Homo sapiens PLEC Plectin [Q15149] (entries 1 to 286 of 1721)

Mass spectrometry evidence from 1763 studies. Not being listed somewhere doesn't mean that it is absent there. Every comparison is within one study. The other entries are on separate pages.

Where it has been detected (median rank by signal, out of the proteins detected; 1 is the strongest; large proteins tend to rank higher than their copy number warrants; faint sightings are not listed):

SU.86.86 cells [#1 of 7900 (1 study)]
A549-hACE2 cells (Homo sapiens with Severe acute respiratory syndrome coronavirus 2) [#1 of 6700 (1 study)]
A549-hACE2 cells [#1 of 6700 (1 study)]
A549 cells (Homo sapiens with Human adenovirus C serotype 5) [#1 of 5600 (1 study)]
SiHa cells (Homo sapiens with Human papillomavirus type 16) [#1 of 3900 (1 study)]
urothelial tumoroids [#1 of 3800 (1 study)]
CHME3 cells [#1 of 3800 (1 study)]
urothelial tumor cells [#1 of 3700 (1 study)]
SW480 and SW620 cells [#1 of 3700 (1 study)]
low-grade serous ovarian cancer cells [#1 of 3400 (1 study)]
SW1710 cells [#1 of 2500 (1 study)]
myospheres [#1 of 2500 (1 study)]
HBLAK cells [#1 of 2400 (1 study)]
VM-Cub-1 cells [#1 of 2400 (1 study)]
SNU-C5 cells (Homo sapiens with Escherichia coli) [#2 of 9100 (1 study)]
SNU-C5 cells [#2 of 8000 (1 study)]
iPSC-derived retinal pigment epithelium [#2 of 7600 (1 study)]
renal proximal tubular epithelial cells [#2 of 7500 (1 study)]
urothelial cells (Homo sapiens with BK polyomavirus) [#2 of 7500 (1 study)]
urothelial cells [#2 of 7500 (1 study)]
MCF7 and T47D cells [#2 of 7400 (1 study)]
1BR3-hTERT cells [#2 of 7400 (1 study)]
LM2 cells [#2 of 7400 (1 study)]
giant cell tumor of bone cells [#2 of 7000 (1 study)]
pancreatic neuroendocrine neoplasm [#2 of 7000 (1 study)]
fibroblasts (Homo sapiens with Human betaherpesvirus 5) [#2 of 6900 (1 study)]
mesangial cells [#2 of 6800 (1 study)]
HFFF2 cells (Homo sapiens with Human betaherpesvirus 5) [#2 of 6800 (1 study)]
fibroblasts (Homo sapiens with human cytomegalovirus) [#2 of 6600 (1 study)]
pericytes [#2 of 6500 (1 study)]
A549 cells (Homo sapiens with Simian adenovirus Y25 with Severe acute respiratory syndrome coronavirus 2) [#2 of 6400 (1 study)]
BPH1 cells [#1 of 1600 (1 study)]
luminal progenitor cells [#2 of 5800 (1 study)]
HaCaT cells (Homo sapiens with Human alphaherpesvirus 1) [#2 of 5800 (1 study)]
astrocytes (Homo sapiens with Human immunodeficiency virus 1 with Severe acute respiratory syndrome coronavirus 2) [#2 of 5600 (1 study)]
low-grade serous ovarian carcinoma cell lines [#2 of 5500 (1 study)]
NCM460 cells [#1 of 1300 (1 study)]
HFFF-TERT fibroblasts (Homo sapiens with Human betaherpesvirus 5) [#2 of 7000 (2 studies, 2 to 3)]
premotor cortex [#2 of 3700 (1 study)]
KYSE-270 cells [#3 of 8300 (1 study)]
renal proximal tubular epithelial cells (Homo sapiens with BK polyomavirus) [#3 of 7500 (1 study)]
ABC-1 cells [#2 of 3300 (1 study)]
RERF-LC-KJ cells [#2 of 3300 (1 study)]
NCI-H1568 cells [#3 of 7200 (1 study)]
HFFF-TERT fibroblasts (Homo sapiens with Vaccinia virus) [#3 of 6900 (2 studies, 2 to 4)]
HFFF-TERT fibroblasts [#3 of 6900 (2 studies, 2 to 4)]
N/TERT-1 keratinocytes [#3 of 6900 (1 study)]
internal thoracic artery endothelial cells [#2 of 3000 (1 study)]
pericytes (Homo sapiens with Severe acute respiratory syndrome coronavirus 2) [#3 of 6500 (1 study)]
pericytes (Homo sapiens with Human immunodeficiency virus 1 with Severe acute respiratory syndrome coronavirus 2) [#3 of 6500 (1 study)]
proximal tubular epithelial cells [#3 of 6400 (1 study)]
bone marrow-derived mesenchymal stromal cells [#1 of 650 (1 study)]
WI-38 cells [#2 of 2500 (1 study)]
Hs 578T cells [#3 of 5600 (2 studies, 2 to 4)]
MDA-MB-231-LM2 cells [#3 of 5600 (1 study)]
breast cell lines [#2 of 2300 (1 study)]
ERα-CALUX cells [#3 of 4700 (1 study)]
MDA-MB-435 cells [#2 of 2000 (1 study)]
HCA2 fibroblasts [#2 of 2000 (1 study)]
naive pluripotent stem cells [#3 of 4300 (1 study)]
fibroblasts (Homo sapiens with Murine respirovirus) [#4 of 7300 (1 study)]
retinal pigment epithelium [#4 of 7100 (1 study)]
osteoblasts [#4 of 7100 (1 study)]
synovial membrane [#4 of 7000 (1 study)]
C-28/I2 cells [#3 of 3800 (1 study)]
tumor [#4 of 6200 (1 study)]
Tig120 fibroblasts [#3 of 3500 (1 study)]
ovarian clear cell carcinoma cells [#4 of 6100 (1 study)]
BT-549 cells [#4 of 5900 (4 studies, 2 to 350)]
HCCLM3 cells [#4 of 5800 (1 study)]
testis [#4 of 5700 (1 study)]
astrocytes (Homo sapiens with Severe acute respiratory syndrome coronavirus 2) [#4 of 5600 (1 study)]
iPSC-derived astrocytes (Homo sapiens with JC polyomavirus) [#5 of 7600 (1 study)]
1321N1 cells [#6 of 11000 (1 study)]
N/TERT keratinocytes [#4 of 4700 (1 study)]
SW1990 cells [#5 of 7000 (1 study)]
GSC456 glioblastoma stem cells [#5 of 7000 (1 study)]
HFFF2 cells [#5 of 6700 (1 study)]
kidney tubular epithelial cells [#6 of 9200 (1 study)]
HFFF-TERT fibroblasts (Homo sapiens with human cytomegalovirus) [#5 of 5800 (1 study)]
metastatic tumor [#3 of 2100 (1 study)]
bronchial epithelial cells [#4 of 3600 (2 studies, 3 to 5)]
WM239A cells [#6 of 7200 (1 study)]
bronchial epithelial cells (Homo sapiens with Severe acute respiratory syndrome-related coronavirus) [#6 of 5400 (1 study)]
Hs 766T cells [#4 of 2400 (2 studies, 3 to 5)]
bronchial epithelial cells (Homo sapiens with Severe acute respiratory syndrome coronavirus 2) [#6 of 5400 (1 study)]
HFF-1 cells (Homo sapiens with Human betaherpesvirus 5) [#6 of 5100 (1 study)]
TIG-3 cells [#7 of 6700 (1 study)]
BJ-5ta cells [#7 of 6400 (1 study)]
ovarian carcinoma [#6 of 4400 (1 study)]
differentiated neural progenitor cells [#7 of 5900 (1 study)]
valve interstitial cells [#8 of 7600 (1 study)]
pleura [#7 of 5500 (1 study)]
iris [#5 of 2800 (1 study)]
SF188 cells [#5 of 2800 (1 study)]
SUIT-2.028 cells [#4 of 1700 (1 study)]
PC-3 and PC-3M cells [#5 of 2600 (1 study)]
bone marrow stromal stem cells [#6 of 3700 (1 study)]
SKOV3-IP1 cells [#8 of 6300 (1 study)]
UM-UC-3 cells [#6 of 4100 (2 studies, 1 to 12)]
SK-N-SH cells (Homo sapiens with Severe acute respiratory syndrome coronavirus 2) [#7 of 4600 (1 study)]
HK-2 cells (Homo sapiens with Severe acute respiratory syndrome coronavirus 2) [#7 of 4300 (1 study)]
osteosarcoma cells [#9 of 7100 (1 study)]
GP2d cells [#9 of 6200 (1 study)]
THP-1 macrophages (Homo sapiens with Vaccinia virus) [#10 of 7200 (1 study)]
RMG-1 cells [#6 of 2500 (1 study)]
TEX cells [#10 of 6800 (1 study)]
Panc 10.05 cells [#9 of 5500 (1 study)]
SNU-423 cells [#10 of 6600 (1 study)]
MEL202 R625G-DEG cells [#11 of 7900 (1 study)]
LS1034 cells [#11 of 7900 (1 study)]
HSMM-C3 cells [#8 of 4100 (1 study)]
GAMG cells [#10 of 7000 (2 studies, 10 to 11)]
bone marrow mesenchymal stem cells [#8 of 4000 (3 studies, 2 to 530)]
PC-3 cells [#9 of 4900 (10 studies, middle half 2 to 74)]
MRC-5 cells (Homo sapiens with Simian adenovirus Y25 with Severe acute respiratory syndrome coronavirus 2) [#10 of 5900 (1 study)]
meibomian gland carcinoma cells [#8 of 3800 (1 study)]
liver sinusoidal endothelial cells [#11 of 6800 (1 study)]
craniopharyngioma [#8 of 3600 (1 study)]
Patu-T cells [#7 of 2800 (1 study)]
tumor pericytes [#10 of 5600 (1 study)]
SGBS preadipocytes [#7 of 2600 (1 study)]
gastric cancer cell lines [#12 of 7500 (1 study)]
myoblasts (Homo sapiens with Zika virus) [#8 of 3300 (1 study)]
U2OS cells [#10 of 5000 (19 studies, middle half 2 to 100)]
pancreatic tumor epithelium [#8 of 3200 (1 study)]
NUGC-4 cells [#7 of 2300 (1 study)]
HBEC3-KT cells [#10 of 4600 (1 study)]
A549 cells (Homo sapiens with Severe acute respiratory syndrome coronavirus 2) [#10 of 4100 (4 studies, 1 to 130)]
hepatic stellate cells [#12 of 6400 (1 study)]
AC16 cells (Homo sapiens with Severe acute respiratory syndrome coronavirus 2) [#10 of 4400 (1 study)]
mesenchymal stem cells [#10 of 4800 (4 studies, 2 to 150)]
nasal epithelium ALI culture (Homo sapiens with Severe acute respiratory syndrome coronavirus 2) [#10 of 4300 (1 study)]
iPSC-derived neural cells [#14 of 8300 (1 study)]
MDA-MB-468 cells [#12 of 5600 (5 studies, 7 to 83)]
A549 cells (Homo sapiens with Influenza A virus) [#14 of 7100 (4 studies, 2 to 86)]
LM3 cells [#12 of 5300 (1 study)]
H1792 cells [#9 of 2900 (1 study)]
nasal epithelium ALI culture [#11 of 4300 (1 study)]
CD4+CCR6+ T cells [#12 of 5000 (1 study)]
LS180 cells [#18 of 11000 (1 study)]
HFF cells infected with parasites (Toxoplasma gondii with Homo sapiens) [#11 of 4000 (1 study)]
SK-OV-3 cells [#12 of 4400 (4 studies, 3 to 98)]
enteroids [#14 of 6300 (1 study)]
HLE-B3 cells [#12 of 4600 (1 study)]
MDA-MB-231 cells [#12 of 4100 (40 studies, middle half 4 to 74)]
Calu-3 cells (Homo sapiens with Severe acute respiratory syndrome coronavirus 2) [#16 of 7400 (4 studies, 1 to 51)]
MD55A3 cells [#16 of 7700 (1 study)]
iPSC-derived neuronal cells [#16 of 7600 (1 study)]
RH36 cells [#12 of 4300 (1 study)]
Calu-3 cells [#16 of 7400 (2 studies, 1 to 31)]
ReN-derived astrocytes [#9 of 2300 (1 study)]
AsPC-1 cells [#12 of 4000 (3 studies, 9 to 22)]
H292 cells [#8 of 1700 (1 study)]
NCI-H1650 cells [#12 of 3300 (1 study)]
TT cells [#19 of 8100 (1 study)]
Caco-2 cells (Homo sapiens with Severe acute respiratory syndrome coronavirus 2) [#16 of 5100 (4 studies, 5 to 85)]
HPAC cells [#11 of 2400 (3 studies, 8 to 17)]
HFE145 cells [#11 of 2400 (1 study)]
pancreatic ductal adenocarcinoma xenograft (Homo sapiens with Mus musculus) [#12 of 2800 (1 study)]
A549 cells [#18 of 6200 (33 studies, middle half 2 to 100)]
NCI-H838 cells [#13 of 3100 (1 study)]
pancreatic stroma [#17 of 5300 (1 study)]
H4 cells [#17 of 5100 (1 study)]
foreskin fibroblasts [#13 of 3000 (3 studies, 2 to 190)]
A-498 cells [#18 of 5300 (2 studies, 5 to 30)]
A673 cells [#18 of 5900 (2 studies, 17 to 20)]
RPTEC/TERT1 cells [#14 of 3300 (2 studies, 12 to 17)]
endothelial cells [#13 of 2700 (2 studies, 3 to 23)]
pancreatic tumor [#18 of 5100 (4 studies, 7 to 45)]
honeycomb cyst airway [#15 of 3500 (1 study)]
Ewing sarcoma xenograft tumors (Homo sapiens with Mus musculus) [#19 of 5600 (1 study)]
epidermal keratinocytes [#14 of 2900 (3 studies, 6 to 65)]
brain microvascular endothelial cells [#18 of 4900 (5 studies, 10 to 240)]
SCaBER cells [#19 of 5400 (1 study)]
Hep3B2.1-7 cells [#21 of 6600 (1 study)]
KMS-34 cells [#18 of 4700 (1 study)]
SK-MEL-28 cells [#22 of 7000 (2 studies, 9 to 36)]
JJN-3 cells [#25 of 8400 (1 study)]
SUM159PT cells [#20 of 5600 (6 studies, 4 to 570)]
SK-N-SH cells [#16 of 3300 (1 study)]
SCC61 cells [#16 of 3300 (1 study)]
intestinal epithelial cell monolayers [#21 of 5500 (1 study)]
A549 cells (Homo sapiens with Influenza B virus) [#21 of 5300 (1 study)]
dental pulp stem cells [#19 of 4400 (1 study)]
DKFZ-BT66 cells [#22 of 5700 (1 study)]
A1847 cells [#20 of 4400 (1 study)]
kidney tubulointerstitium [#25 of 6800 (1 study)]
MKN45 cells [#15 of 2400 (1 study)]
glomerulus [#12 of 1600 (6 studies, 3 to 75)]
podocytes [#16 of 2700 (2 studies, 15 to 17)]
HUVEC-CS cells [#24 of 5900 (1 study)]
U251 cells [#23 of 5400 (3 studies, 18 to 250)]
MSTO-211H spheroids [#6 of 360 (1 study)]
PNT1A cells [#23 of 5300 (1 study)]
placental villi (Homo sapiens with Zika virus) [#18 of 3200 (1 study)]
epithelium overlying fibroblastic foci [#16 of 2500 (1 study)]
NCI-H929 cells [#30 of 8500 (1 study)]
RC-K8 cells [#29 of 7800 (1 study)]
cultured cancer cells [#30 of 8300 (1 study)]
lung tumor [#23 of 4700 (5 studies, 7 to 310)]
U1 cells (Homo sapiens with Human immunodeficiency virus 1) [#27 of 6400 (1 study)]
HPDE cells [#17 of 2500 (1 study)]
oral squamous cell carcinoma tissue [#14 of 1700 (1 study)]
organotypic epidermis [#28 of 6700 (1 study)]
Capan-2 cells [#17 of 2400 (3 studies, 17 to 20)]
HPAF-II cells [#18 of 2700 (3 studies, 16 to 18)]
DKFZ-BT40 cells [#27 of 5600 (1 study)]
glioblastoma stem cells [#20 of 2900 (2 studies, 13 to 26)]
H441 cells [#32 of 7600 (3 studies, 30 to 57)]
SK-N-SH cells (Homo sapiens with West Nile virus) [#21 of 3200 (1 study)]
dermis [#18 of 2300 (3 studies, 14 to 92)]
NUGC cells [#18 of 2200 (1 study)]
iPSC-derived cardioids [#26 of 4600 (1 study)]
placental villi [#22 of 3200 (1 study)]
SK-N-SH cells (Homo sapiens with Japanese encephalitis virus) [#22 of 3200 (1 study)]
glioblastoma tumor [#22 of 3100 (1 study)]
placenta barrier model [#33 of 7000 (1 study)]
pancreatic ductal adenocarcinoma cells [#15 of 1400 (1 study)]
meningioma [#13 of 1100 (3 studies, 6 to 130)]
PL45 cells [#20 of 2500 (1 study)]
embryoid bodies [#28 of 4700 (1 study)]
JSQ-3 cells [#24 of 3300 (1 study)]
Huh7 cells (Homo sapiens with Severe acute respiratory syndrome coronavirus 2) [#32 of 5900 (2 studies, 21 to 44)]
KM12L4a cells [#32 of 5600 (1 study)]
MCF10A cells [#25 of 3400 (11 studies, middle half 4 to 74)]
H226 cells [#24 of 3100 (1 study)]
tubulointerstitium [#16 of 1300 (1 study)]
skin fibroblasts [#28 of 3900 (10 studies, middle half 16 to 96)]
KBM-7 cells [#39 of 7500 (1 study)]
coronary artery smooth muscle cells [#28 of 3600 (2 studies, 25 to 30)]
bone marrow mesenchymal stromal cells [#32 of 4800 (2 studies, 5 to 59)]
Huh7 cells (Homo sapiens with SARS coronavirus) [#37 of 6500 (1 study)]
WM-266-4 cells [#23 of 2500 (1 study)]
small airway [#24 of 2600 (1 study)]
liver spheroids [#28 of 3700 (2 studies, 18 to 39)]
exocrine pancreas parenchyma [#36 of 5900 (1 study)]
liver microtissues [#17 of 1300 (1 study)]
SUIT-2 cells [#22 of 2300 (2 studies, 21 to 24)]
left atrial appendage [#22 of 2200 (1 study)]
bladder cancer cell lines [#33 of 4900 (1 study)]
astrocytes [#30 of 4000 (3 studies, 5 to 130)]
T2 cells [#33 of 4700 (1 study)]
lentoid bodies [#45 of 8700 (1 study)]
triple-negative breast cancer cells [#23 of 2300 (1 study)]
Huh7 cells (Homo sapiens with MERS coronavirus) [#40 of 6900 (1 study)]
medulla-derived Silk-Ovarioids [#12 of 580 (1 study)]
cortex-derived Silk-Ovarioids [#12 of 580 (1 study)]
trophectoderm stem cells [#28 of 3000 (1 study)]
epidermis [#20 of 1400 (6 studies, 7 to 98)]
HFE cells [#21 of 1700 (1 study)]
U-87 MG cells [#37 of 5200 (4 studies, 8 to 130)]
cancer cell lines [#44 of 7300 (1 study)]
H1688 cells [#24 of 2200 (1 study)]
naive T cells [#38 of 5400 (1 study)]
memory T cells [#39 of 5500 (1 study)]
pancreatic tumor stroma [#23 of 1900 (1 study)]
dermal lymphatic endothelial cells [#36 of 4600 (1 study)]
glomeruli [#18 of 1200 (4 studies, 3 to 120)]
A431/CCKBR cells [#32 of 3500 (1 study)]
CHP-212 cells [#24 of 1900 (1 study)]
CFPAC-1 cells [#26 of 2200 (2 studies, 22 to 30)]
MCF7-TR cells [#20 of 1300 (1 study)]
iPSC-derived astrocytes [#47 of 6800 (4 studies, 9 to 120)]
786-O cells [#23 of 1600 (3 studies, 7 to 36)]
brown adipocytes [#32 of 3100 (1 study)]
glioblastoma [#34 of 3400 (8 studies, middle half 12 to 93)]
WPMY-1 cells [#33 of 3100 (1 study)]
LNCaP AI cells [#49 of 6700 (1 study)]
BT12 cells [#29 of 2400 (1 study)]
EA.hy926 cells [#54 of 7900 (2 studies, 47 to 61)]
NCI-H1975 cells [#46 of 5500 (2 studies, 30 to 61)]
alveoli [#23 of 1400 (1 study)]
HaCaT cells [#31 of 2500 (9 studies, middle half 10 to 350)]
ACHN cells [#37 of 3400 (1 study)]
KM12 cells [#47 of 5500 (2 studies, 42 to 52)]
OCI-Ly1 cells [#57 of 7900 (1 study)]
DLD-1 cells [#40 of 3800 (9 studies, middle half 19 to 280)]
lung fibroblasts on scaffold [#13 of 390 (1 study)]
bone marrow stromal cells [#35 of 2800 (2 studies, 25 to 45)]
Burkitt lymphoma tumor [#46 of 4900 (1 study)]
HPNE cells [#34 of 2600 (2 studies, 21 to 47)]
ovarian tumor [#57 of 7300 (3 studies, 17 to 720)]
UPMD2 cells [#38 of 3200 (1 study)]
MKN cells [#32 of 2200 (1 study)]
nasal mucosa [#34 of 2400 (2 studies, 4 to 65)]